== Glycine max LOC100809968 (HP domain-containing protein) ==

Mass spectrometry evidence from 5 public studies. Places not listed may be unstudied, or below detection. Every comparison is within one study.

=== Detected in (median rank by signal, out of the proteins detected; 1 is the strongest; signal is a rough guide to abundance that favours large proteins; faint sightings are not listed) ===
• radicle [no. 1200 of 3100 (1 study)]
• leaf [no. 1800 of 4500 (2 studies, 840 to 2800)]
• alternative protein food [no. 2000 of 4300 (1 study)]
• root [no. 2300 of 5500 (1 study)]